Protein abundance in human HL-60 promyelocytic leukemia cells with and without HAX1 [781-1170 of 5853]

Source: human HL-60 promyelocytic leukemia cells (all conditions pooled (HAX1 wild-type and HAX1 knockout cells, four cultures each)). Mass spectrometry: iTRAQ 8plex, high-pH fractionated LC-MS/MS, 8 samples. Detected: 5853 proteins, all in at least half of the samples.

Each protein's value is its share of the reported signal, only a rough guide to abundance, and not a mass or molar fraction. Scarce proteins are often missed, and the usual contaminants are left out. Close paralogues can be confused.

Rank,Gene name,Protein,Abundance (%)
781,GFPT1,Glutamine--fructose-6-phosphate aminotransferase [isomerizing] 1,0.032
782,UTP4,U3 small nucleolar RNA-associated protein 4 homolog,0.032
783,TNPO3,Transportin-3,0.032
784,DNM1L,Dynamin-1-like protein,0.032
785,LTA4H,Leukotriene A-4 hydrolase,0.032
786,FLII,Protein flightless-1 homolog,0.032
787,PSMC4,26S proteasome regulatory subunit 6B,0.032
788,SEC63,Translocation protein SEC63 homolog,0.032
789,ECHDC1,Ethylmalonyl-CoA decarboxylase,0.032
790,ERP29,Endoplasmic reticulum resident protein 29,0.032
791,CNN2,Calponin-2,0.032
792,DHX38,Pre-mRNA-splicing factor ATP-dependent RNA helicase PRP16,0.032
793,CUL3,Cullin-3,0.032
794,CRNKL1,Crooked neck-like protein 1,0.032
795,EFHD2,EF-hand domain-containing protein D2,0.032
796,GBF1,Golgi-specific brefeldin A-resistance guanine nucleotide exchange factor 1,0.032
797,GRSF1,G-rich sequence factor 1,0.032
798,POLR1C,DNA-directed RNA polymerases I and III subunit RPAC1,0.032
799,ELMO1,Engulfment and cell motility protein 1,0.032
800,PSME1,Proteasome activator complex subunit 1,0.032
801,MMS19,MMS19 nucleotide excision repair protein homolog,0.032
802,HAT1,Histone acetyltransferase type B catalytic subunit,0.032
803,TRMT1,tRNA (guanine(26)-N(2))-dimethyltransferase,0.032
804,BMS1,Ribosome biogenesis protein BMS1 homolog,0.032
805,TCEA1,Transcription elongation factor A protein 1,0.031
806,TBL1XR1,F-box-like/WD repeat-containing protein TBL1XR1,0.031
807,DNAJC9,DnaJ homolog subfamily C member 9,0.031
808,SLC27A2,Long-chain fatty acid transport protein 2,0.031
809,GRB2,Growth factor receptor-bound protein 2,0.031
810,STAT3,Signal transducer and activator of transcription 3,0.031
811,DRG1,Developmentally-regulated GTP-binding protein 1,0.031
812,MYO18A,Unconventional myosin-XVIIIa,0.031
813,GTF3C5,General transcription factor 3C polypeptide 5,0.031
814,BZW1,eIF5-mimic protein 2,0.031
815,DDX54,ATP-dependent RNA helicase DDX54,0.031
816,NOC2L,Nucleolar complex protein 2 homolog,0.031
817,GOT1,"Aspartate aminotransferase, cytoplasmic",0.031
818,STAG2,Cohesin subunit SA-2,0.031
819,RAP1GDS1,Rap1 GTPase-GDP dissociation stimulator 1,0.031
820,ARFGEF1,Brefeldin A-inhibited guanine nucleotide-exchange protein 1,0.031
821,PLRG1,Pleiotropic regulator 1,0.031
822,YWHAH,14-3-3 protein eta,0.031
823,POLE,DNA polymerase epsilon catalytic subunit A,0.031
824,KLC1,Kinesin light chain 1,0.031
825,TSR1,Pre-rRNA-processing protein TSR1 homolog,0.031
826,PUS1,Pseudouridylate synthase 1 homolog,0.031
827,CDV3,Protein CDV3 homolog,0.031
828,UTP14A,U3 small nucleolar RNA-associated protein 14 homolog A,0.031
829,ATL3,Atlastin-3,0.031
830,TBL3,Transducin beta-like protein 3,0.031
831,CYFIP1,Cytoplasmic FMR1-interacting protein 1,0.031
832,DDX23,Probable ATP-dependent RNA helicase DDX23,0.031
833,ANP32B,Acidic leucine-rich nuclear phosphoprotein 32 family member B,0.031
834,BUB1B,Mitotic checkpoint serine/threonine-protein kinase BUB1 beta,0.031
835,THUMPD1,THUMP domain-containing protein 1,0.031
836,TFIP11,Tuftelin-interacting protein 11,0.031
837,CBR1,Carbonyl reductase [NADPH] 1,0.031
838,EIF2A,Eukaryotic translation initiation factor 2A,0.031
839,PPM1G,Protein phosphatase 1G,0.03
840,GSS,Glutathione synthetase,0.03
841,HNRNPAB,Heterogeneous nuclear ribonucleoprotein A/B,0.03
842,HMGB2,High mobility group protein B2,0.03
843,RANBP1,Ran-specific GTPase-activating protein,0.03
844,WAS,Actin nucleation-promoting factor WAS,0.03
845,CCAR1,Cell division cycle and apoptosis regulator protein 1,0.03
846,DBNL,Drebrin-like protein,0.03
847,PUF60,Poly(U)-binding-splicing factor PUF60,0.03
848,PPT1,Palmitoyl-protein thioesterase 1,0.03
849,PIK3AP1,Phosphoinositide 3-kinase adapter protein 1,0.03
850,RPL27,Large ribosomal subunit protein eL27,0.03
851,PRRC2A,Protein PRRC2A,0.03
852,DDX50,ATP-dependent RNA helicase DDX50,0.03
853,RBM39,RNA-binding protein 39,0.03
854,ELAVL1,ELAV-like protein 1,0.03
855,FBL,rRNA 2'-O-methyltransferase fibrillarin,0.03
856,RRS1,Ribosome biogenesis regulatory protein homolog,0.03
857,NIFK,MKI67 FHA domain-interacting nucleolar phosphoprotein,0.03
858,HNRNPDL,Heterogeneous nuclear ribonucleoprotein D-like,0.03
859,MAGOH/MAGOHB,Protein mago nashi homolog,0.03
860,BAG2,BAG family molecular chaperone regulator 2,0.03
861,RTRAF,"RNA transcription, translation and transport factor protein",0.03
862,SRPRB,Signal recognition particle receptor subunit beta,0.03
863,EIF4B,Eukaryotic translation initiation factor 4B,0.03
864,CDK11B,Cyclin-dependent kinase 11B,0.03
865,SCFD1,Sec1 family domain-containing protein 1,0.03
866,STK4,Serine/threonine-protein kinase 4,0.03
867,CBL,E3 ubiquitin-protein ligase CBL,0.03
868,AMPD2,AMP deaminase 2,0.03
869,EIF4H,Eukaryotic translation initiation factor 4H,0.03
870,NIPBL,Nipped-B-like protein,0.029
871,TACC3,Transforming acidic coiled-coil-containing protein 3,0.029
872,IQGAP2,Ras GTPase-activating-like protein IQGAP2,0.029
873,DAZAP1,DAZ-associated protein 1,0.029
874,CHAMP1,Chromosome alignment-maintaining phosphoprotein 1,0.029
875,UBE2V2,Ubiquitin-conjugating enzyme E2 variant 2,0.029
876,AHSA1,Activator of 90 kDa heat shock protein ATPase homolog 1,0.029
877,U2SURP,U2 snRNP-associated SURP motif-containing protein,0.029
878,SRSF7,Serine/arginine-rich splicing factor 7,0.029
879,DHX36,ATP-dependent DNA/RNA helicase DHX36,0.029
880,HACD3,Very-long-chain (3R)-3-hydroxyacyl-CoA dehydratase 3,0.029
881,FKBP15,FK506-binding protein 15,0.029
882,EPS15L1,Epidermal growth factor receptor substrate 15-like 1,0.029
883,CALU,Calumenin,0.029
884,POLA1,DNA polymerase alpha catalytic subunit,0.029
885,WBP11,WW domain-binding protein 11,0.029
886,KNTC1,Kinetochore-associated protein 1,0.029
887,SLC1A5,Neutral amino acid transporter B(0),0.029
888,SPEN,Msx2-interacting protein,0.029
889,DPYSL2,Dihydropyrimidinase-related protein 2,0.029
890,NBAS,NBAS subunit of NRZ tethering complex,0.029
891,ARPC4,Actin-related protein 2/3 complex subunit 4,0.029
892,NAMPT,Nicotinamide phosphoribosyltransferase,0.029
893,LBR,Delta(14)-sterol reductase LBR,0.029
894,IPO9,Importin-9,0.029
895,PNN,Pinin,0.029
896,MYL6,Myosin light polypeptide 6,0.029
897,GFM1,"Elongation factor G, mitochondrial",0.029
898,USP19,Ubiquitin carboxyl-terminal hydrolase 19,0.029
899,ADH5,Alcohol dehydrogenase class-3,0.029
900,EIF5,Eukaryotic translation initiation factor 5,0.029
901,STAT5A,Signal transducer and activator of transcription 5A,0.029
902,KIF2A,Kinesin-like protein KIF2A,0.028
903,PARN,Poly(A)-specific ribonuclease PARN,0.028
904,OTUB1,Ubiquitin thioesterase OTUB1,0.028
905,DNAJC8,DnaJ homolog subfamily C member 8,0.028
906,GNA13,Guanine nucleotide-binding protein subunit alpha-13,0.028
907,RNF20,E3 ubiquitin-protein ligase BRE1A,0.028
908,SRP72,Signal recognition particle subunit SRP72,0.028
909,PPP4R3A,Serine/threonine-protein phosphatase 4 regulatory subunit 3A,0.028
910,SNRPD3,Small nuclear ribonucleoprotein Sm D3,0.028
911,METAP2,Methionine aminopeptidase 2,0.028
912,TUBA1C,Tubulin alpha-1C chain,0.028
913,MIF,Macrophage migration inhibitory factor,0.028
914,CTSD,Cathepsin D,0.028
915,ANLN,Anillin,0.028
916,VAV1,Proto-oncogene vav,0.028
917,GLG1,Golgi apparatus protein 1,0.028
918,HMMR,Hyaluronan mediated motility receptor,0.028
919,PPAT,Amidophosphoribosyltransferase,0.028
920,TRMT10C,tRNA methyltransferase 10 homolog C,0.028
921,CELF2,CUGBP Elav-like family member 2,0.028
922,TTC1,Tetratricopeptide repeat protein 1,0.028
923,FTSJ3,pre-rRNA 2'-O-ribose RNA methyltransferase FTSJ3,0.028
924,SEC24C,Protein transport protein Sec24C,0.028
925,ITGA4,Integrin alpha-4,0.028
926,SNRPA1,U2 small nuclear ribonucleoprotein A',0.028
927,VPS4A,Vacuolar protein sorting-associated protein 4A,0.028
928,ARHGEF6,Rho guanine nucleotide exchange factor 6,0.028
929,SACM1L,Phosphatidylinositol-3-phosphatase SAC1,0.028
930,INPPL1,"Phosphatidylinositol 3,4,5-trisphosphate 5-phosphatase 2",0.028
931,TOMM34,Mitochondrial import receptor subunit TOM34,0.028
932,RBM12,RNA-binding protein 12,0.028
933,EIF2S2,Eukaryotic translation initiation factor 2 subunit 2,0.028
934,TES,Testin,0.028
935,COMT,Catechol O-methyltransferase,0.028
936,RBBP7,Histone-binding protein RBBP7,0.028
937,ZNF638,Zinc finger protein 638,0.028
938,SRSF9,Serine/arginine-rich splicing factor 9,0.028
939,EIF3J,Eukaryotic translation initiation factor 3 subunit J,0.028
940,GLRX3,Glutaredoxin-3,0.028
941,PDHA1,"Pyruvate dehydrogenase E1 component subunit alpha, somatic form, mitochondrial",0.028
942,XPO7,Exportin-7,0.028
943,MAPK1,Mitogen-activated protein kinase 1,0.028
944,API5,Apoptosis inhibitor 5,0.028
945,BAZ1A,Bromodomain adjacent to zinc finger domain protein 1A,0.028
946,NAE1,NEDD8-activating enzyme E1 regulatory subunit,0.028
947,THOC5,THO complex subunit 5,0.028
948,CYB5R3,NADH-cytochrome b5 reductase 3,0.028
949,RPL19,Large ribosomal subunit protein eL19,0.028
950,SLK,STE20-like serine/threonine-protein kinase,0.028
951,PSMB7,Proteasome subunit beta type-7,0.028
952,ACADVL,"Very long-chain specific acyl-CoA dehydrogenase, mitochondrial",0.028
953,SYMPK,Symplekin,0.027
954,AP2M1,AP-2 complex subunit mu,0.027
955,RAP1B/RAP1BL,Ras-related protein Rap-1b,0.027
956,EMC1,ER membrane protein complex subunit 1,0.027
957,FXR1,RNA-binding protein FXR1,0.027
958,DNAJC11,DnaJ homolog subfamily C member 11,0.027
959,SEC16A,Protein transport protein Sec16A,0.027
960,RPL32,Large ribosomal subunit protein eL32,0.027
961,CNBP,CCHC-type zinc finger nucleic acid binding protein,0.027
962,HP1BP3,Heterochromatin protein 1-binding protein 3,0.027
963,LETM1,Mitochondrial proton/calcium exchanger protein,0.027
964,RDX,Radixin,0.027
965,RHOA,Transforming protein RhoA,0.027
966,CD44,CD44 antigen,0.027
967,MOV10,Helicase MOV-10,0.027
968,G3BP2,Ras GTPase-activating protein-binding protein 2,0.027
969,STOM,Stomatin,0.027
970,NHERF1,Na(+)/H(+) exchange regulatory cofactor NHE-RF1,0.027
971,HNRNPUL1,Heterogeneous nuclear ribonucleoprotein U-like protein 1,0.027
972,THOP1,Thimet oligopeptidase,0.027
973,AARS2,"Alanine--tRNA ligase, mitochondrial",0.027
974,RBM8A,RNA-binding protein 8A,0.027
975,RAD21,Double-strand-break repair protein rad21 homolog,0.027
976,PGLS,6-phosphogluconolactonase,0.027
977,KIF15,Kinesin-like protein KIF15,0.027
978,PNKP,Bifunctional polynucleotide phosphatase/kinase,0.027
979,PSPC1,Paraspeckle component 1,0.027
980,SNRPN/SNRPB,Small nuclear ribonucleoprotein-associated protein N,0.027
981,RNMT,mRNA cap guanine-N(7) methyltransferase,0.027
982,AP2B1,AP-2 complex subunit beta,0.027
983,RPS7,Small ribosomal subunit protein eS7,0.027
984,CHD7,Chromodomain-helicase-DNA-binding protein 7,0.027
985,ATP5F1C,"ATP synthase F(1) complex subunit gamma, mitochondrial",0.027
986,PIK3R4,Phosphoinositide 3-kinase regulatory subunit 4,0.027
987,SMU1,WD40 repeat-containing protein SMU1,0.027
988,SURF4,Surfeit locus protein 4,0.027
989,IGF2BP2,Insulin-like growth factor 2 mRNA-binding protein 2,0.027
990,PRDX2,Peroxiredoxin-2,0.027
991,TUBB8,Tubulin beta-8 chain,0.026
992,BYSL,Bystin,0.026
993,RPL28,Large ribosomal subunit protein eL28,0.026
994,ELAC2,Zinc phosphodiesterase ELAC protein 2,0.026
995,PSMB5,Proteasome subunit beta type-5,0.026
996,LPCAT2,Lysophosphatidylcholine acyltransferase 2,0.026
997,DDX10,Probable ATP-dependent RNA helicase DDX10,0.026
998,RPL26,Large ribosomal subunit protein uL24,0.026
999,TXN,Thioredoxin,0.026
1000,CPSF2,Cleavage and polyadenylation specificity factor subunit 2,0.026
1001,FRYL,Protein furry homolog-like,0.026
1002,LMAN2,Vesicular integral-membrane protein VIP36,0.026
1003,PCBP1,Poly(rC)-binding protein 1,0.026
1004,MRE11,Double-strand break repair protein MRE11,0.026
1005,GIGYF2,GRB10-interacting GYF protein 2,0.026
1006,HDGF,Hepatoma-derived growth factor,0.026
1007,SLFN11,Schlafen family member 11,0.026
1008,WIPF1,WAS/WASL-interacting protein family member 1,0.026
1009,NXF1,Nuclear RNA export factor 1,0.026
1010,PMPCB,Mitochondrial-processing peptidase subunit beta,0.026
1011,CORO1C,Coronin-1C,0.026
1012,PSMA2,Proteasome subunit alpha type-2,0.026
1013,DIP2B,Disco-interacting protein 2 homolog B,0.026
1014,PSIP1,PC4 and SFRS1-interacting protein,0.026
1015,AGO2,Protein argonaute-2,0.026
1016,TSN,Translin,0.026
1017,BRIX1,Ribosome biogenesis protein BRX1 homolog,0.026
1018,RPL18A,Large ribosomal subunit protein eL20,0.026
1019,H2AX/H2AC1,Histone H2AX,0.026
1020,RPS15,Small ribosomal subunit protein uS19,0.026
1021,DDX24,ATP-dependent RNA helicase DDX24,0.026
1022,AP1M1,AP-1 complex subunit mu-1,0.026
1023,ATP5PO,"ATP synthase peripheral stalk subunit OSCP, mitochondrial",0.026
1024,MX2,Interferon-induced GTP-binding protein Mx2,0.026
1025,COPG2,Coatomer subunit gamma-2,0.026
1026,ZNF326,DBIRD complex subunit ZNF326,0.026
1027,LAS1L,Ribosomal biogenesis protein LAS1L,0.025
1028,PRKAR1A,cAMP-dependent protein kinase type I-alpha regulatory subunit,0.025
1029,KIF23,Kinesin-like protein KIF23,0.025
1030,RPS18,Small ribosomal subunit protein uS13,0.025
1031,TIAL1,Nucleolysin TIAR,0.025
1032,CSNK2B,Casein kinase II subunit beta,0.025
1033,TOPBP1,DNA topoisomerase 2-binding protein 1,0.025
1034,SNRNP70,U1 small nuclear ribonucleoprotein 70 kDa,0.025
1035,CTNNBL1,Beta-catenin-like protein 1,0.025
1036,RAC1,Ras-related C3 botulinum toxin substrate 1,0.025
1037,RFC1,Replication factor C subunit 1,0.025
1038,KCNAB2,Voltage-gated potassium channel subunit beta-2,0.025
1039,KIFC1,Kinesin-like protein KIFC1,0.025
1040,SH3BP1,SH3 domain-binding protein 1,0.025
1041,SPAG9,C-Jun-amino-terminal kinase-interacting protein 4,0.025
1042,VPS51,Vacuolar protein sorting-associated protein 51 homolog,0.025
1043,BAG6,Large proline-rich protein BAG6,0.025
1044,RASAL3,RAS protein activator like-3,0.025
1045,TP53BP1,TP53-binding protein 1,0.025
1046,NUP54,Nucleoporin p54,0.025
1047,KYAT3,Kynurenine--oxoglutarate transaminase 3,0.025
1048,TOMM22,Mitochondrial import receptor subunit TOM22 homolog,0.025
1049,RPS24,Small ribosomal subunit protein eS24,0.025
1050,PSMD5,26S proteasome non-ATPase regulatory subunit 5,0.025
1051,PDCD10,Programmed cell death protein 10,0.025
1052,COPS2,COP9 signalosome complex subunit 2,0.025
1053,WDR43,WD repeat-containing protein 43,0.025
1054,HSPB1,Heat shock protein beta-1,0.025
1055,MRPS31,Small ribosomal subunit protein mS31,0.025
1056,SEPTIN9,Septin-9,0.025
1057,RAB2A,Ras-related protein Rab-2A,0.025
1058,ECHS1,"Enoyl-CoA hydratase, mitochondrial",0.025
1059,ERP44,Endoplasmic reticulum resident protein 44,0.025
1060,BICD2,Protein bicaudal D homolog 2,0.025
1061,CSNK2A1/CSNK2A3,Casein kinase II subunit alpha,0.025
1062,STAU2,Double-stranded RNA-binding protein Staufen homolog 2,0.025
1063,MTAP,S-methyl-5'-thioadenosine phosphorylase,0.025
1064,PTPN11,Tyrosine-protein phosphatase non-receptor type 11,0.025
1065,SMARCC2,SWI/SNF complex subunit SMARCC2,0.025
1066,VRK1,Serine/threonine-protein kinase VRK1,0.025
1067,HSPA1B/HSPA1A,Heat shock 70 kDa protein 1B,0.025
1068,FNBP1,Formin-binding protein 1,0.025
1069,OXCT1,"Succinyl-CoA:3-ketoacid coenzyme A transferase 1, mitochondrial",0.025
1070,ADSS2,Adenylosuccinate synthetase isozyme 2,0.025
1071,DDX47,Probable ATP-dependent RNA helicase DDX47,0.025
1072,MTDH,Protein LYRIC,0.025
1073,IK,Protein Red,0.025
1074,ALDOC,Fructose-bisphosphate aldolase C,0.025
1075,RHOG,Rho-related GTP-binding protein RhoG,0.025
1076,PACSIN2,Protein kinase C and casein kinase substrate in neurons protein 2,0.025
1077,LYN,Tyrosine-protein kinase Lyn,0.025
1078,NACA,"Nascent polypeptide-associated complex subunit alpha, muscle-specific form",0.025
1079,USP47,Ubiquitin carboxyl-terminal hydrolase 47,0.025
1080,RELA,Transcription factor p65,0.025
1081,RPA2,Replication protein A 32 kDa subunit,0.025
1082,MYO9B,Unconventional myosin-IXb,0.025
1083,ACAA2,"3-ketoacyl-CoA thiolase, mitochondrial",0.025
1084,ARMC6,Armadillo repeat-containing protein 6,0.025
1085,VDAC3,Non-selective voltage-gated ion channel VDAC3,0.025
1086,ITGAL,Integrin alpha-L,0.025
1087,KEAP1,Kelch-like ECH-associated protein 1,0.025
1088,PPP1R7,Protein phosphatase 1 regulatory subunit 7,0.025
1089,PSMA4,Proteasome subunit alpha type-4,0.024
1090,PTGES3,Prostaglandin E synthase 3,0.024
1091,GOLGB1,Golgin subfamily B member 1,0.024
1092,SUGT1,Protein SGT1 homolog,0.024
1093,PRPF4,U4/U6 small nuclear ribonucleoprotein Prp4,0.024
1094,RPL14,Large ribosomal subunit protein eL14,0.024
1095,SLIRP,"SRA stem-loop-interacting RNA-binding protein, mitochondrial",0.024
1096,GBE1,"1,4-alpha-glucan-branching enzyme",0.024
1097,VPS11,Vacuolar protein sorting-associated protein 11 homolog,0.024
1098,ESD,S-formylglutathione hydrolase,0.024
1099,NDUFV1,"NADH dehydrogenase [ubiquinone] flavoprotein 1, mitochondrial",0.024
1100,KIF22,Kinesin-like protein KIF22,0.024
1101,NT5C2,Cytosolic purine 5'-nucleotidase,0.024
1102,PKN1,Serine/threonine-protein kinase N1,0.024
1103,TARDBP,TAR DNA-binding protein 43,0.024
1104,TBCE,Tubulin-specific chaperone E,0.024
1105,ACSL4,Long-chain-fatty-acid--CoA ligase 4,0.024
1106,PDXDC1,Pyridoxal-dependent decarboxylase domain-containing protein 1,0.024
1107,SYK,Tyrosine-protein kinase SYK,0.024
1108,EIF2B5,Translation initiation factor eIF2B subunit epsilon,0.024
1109,SNRPB2,U2 small nuclear ribonucleoprotein B'',0.024
1110,RNGTT,mRNA-capping enzyme,0.024
1111,UCHL1,Ubiquitin carboxyl-terminal hydrolase isozyme L1,0.024
1112,TNPO1,Transportin-1,0.024
1113,THOC6,THO complex subunit 6,0.024
1114,MOGS,Mannosyl-oligosaccharide glucosidase,0.024
1115,DNAJC3,DnaJ homolog subfamily C member 3,0.024
1116,PSME4,Proteasome activator complex subunit 4,0.024
1117,ARHGEF1,Rho guanine nucleotide exchange factor 1,0.024
1118,CLASP1,CLIP-associating protein 1,0.024
1119,NMT1,Glycylpeptide N-tetradecanoyltransferase 1,0.024
1120,OPA1,"Dynamin-like GTPase OPA1, mitochondrial",0.024
1121,SMPD4,Sphingomyelin phosphodiesterase 4,0.024
1122,ANAPC1,Anaphase-promoting complex subunit 1,0.024
1123,TMX1,Thioredoxin-related transmembrane protein 1,0.024
1124,NAA25,"N-alpha-acetyltransferase 25, NatB auxiliary subunit",0.024
1125,DUS3L,tRNA-dihydrouridine(47) synthase [NAD(P)(+)]-like,0.024
1126,UCHL5,Ubiquitin carboxyl-terminal hydrolase isozyme L5,0.024
1127,TPX2,Targeting protein for Xklp2,0.024
1128,IDH3A,"Isocitrate dehydrogenase [NAD] subunit alpha, mitochondrial",0.024
1129,RNH1,Ribonuclease inhibitor,0.024
1130,SAR1A,Small COPII coat GTPase SAR1A,0.024
1131,FEN1,Flap endonuclease 1,0.024
1132,PRDX4,Peroxiredoxin-4,0.024
1133,RAB6A,Ras-related protein Rab-6A,0.024
1134,GAK,Cyclin-G-associated kinase,0.024
1135,NLN,"Neurolysin, mitochondrial",0.024
1136,CTDP1,RNA polymerase II subunit A C-terminal domain phosphatase,0.024
1137,METTL13,eEF1A lysine and N-terminal methyltransferase,0.024
1138,TBCD,Tubulin-specific chaperone D,0.024
1139,LRRC40,Leucine-rich repeat-containing protein 40,0.024
1140,SUCLG1,"Succinate--CoA ligase [ADP/GDP-forming] subunit alpha, mitochondrial",0.024
1141,REXO4,RNA exonuclease 4,0.024
1142,NOL10,Nucleolar protein 10,0.024
1143,STAU1,Double-stranded RNA-binding protein Staufen homolog 1,0.024
1144,NUSAP1,Nucleolar and spindle-associated protein 1,0.024
1145,RBBP6,E3 ubiquitin-protein ligase RBBP6,0.024
1146,EIF3K,Eukaryotic translation initiation factor 3 subunit K,0.024
1147,CSNK2A2,Casein kinase II subunit alpha',0.024
1148,SORD,Sorbitol dehydrogenase,0.024
1149,PAPOLA,Poly(A) polymerase alpha,0.023
1150,AARSD1,Alanyl-tRNA editing protein Aarsd1,0.023
1151,OGDH,2-oxoglutarate dehydrogenase complex component E1,0.023
1152,ESF1,ESF1 homolog,0.023
1153,AKR7A2,Aflatoxin B1 aldehyde reductase member 2,0.023
1154,APIP,Methylthioribulose-1-phosphate dehydratase,0.023
1155,RNF40,E3 ubiquitin-protein ligase BRE1B,0.023
1156,SDHB,"Succinate dehydrogenase [ubiquinone] iron-sulfur subunit, mitochondrial",0.023
1157,DNAJC2,DnaJ homolog subfamily C member 2,0.023
1158,PPP4R1,Serine/threonine-protein phosphatase 4 regulatory subunit 1,0.023
1159,USP9X,Ubiquitin carboxyl-terminal hydrolase 9X,0.023
1160,SEPTIN2,Septin-2,0.023
1161,ARHGAP1,Rho GTPase-activating protein 1,0.023
1162,GTF2B,Transcription initiation factor IIB,0.023
1163,SUCLA2,"Succinate--CoA ligase [ADP-forming] subunit beta, mitochondrial",0.023
1164,ASS1,Argininosuccinate synthase,0.023
1165,DNAJA2,DnaJ homolog subfamily A member 2,0.023
1166,DHX37,Probable ATP-dependent RNA helicase DHX37,0.023
1167,RNPS1,RNA-binding protein with serine-rich domain 1,0.023
1168,VPS26A,Vacuolar protein sorting-associated protein 26A,0.023
1169,UFL1,E3 UFM1-protein ligase 1,0.023
1170,TEX10,Testis-expressed protein 10,0.023